PF3D7_0616600 – Homologous recombination OB-fold protein OB-fold domain-containing protein in Plasmodium falciparum

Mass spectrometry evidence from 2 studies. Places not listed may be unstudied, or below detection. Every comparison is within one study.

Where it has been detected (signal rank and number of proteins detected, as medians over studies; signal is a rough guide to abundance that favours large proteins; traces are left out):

- asexual blood stage (Plasmodium falciparum with Homo sapiens) | #3600 of 5900 (1 study)

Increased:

- DPL deletion vs wild type, day 6 — Plasmodium falciparum IGP2 gametocytes in cultured human red blood cells — 1.7× (n=4)
- DPL deletion vs wild type, day 9 — Plasmodium falciparum IGP2 gametocytes in cultured human red blood cells — 1.5× (n=4)

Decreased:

- GID2 knockout vs wild type — Plasmodium falciparum parasites in cultured human red blood cells, whole cell lysate — 1.9× (n=5)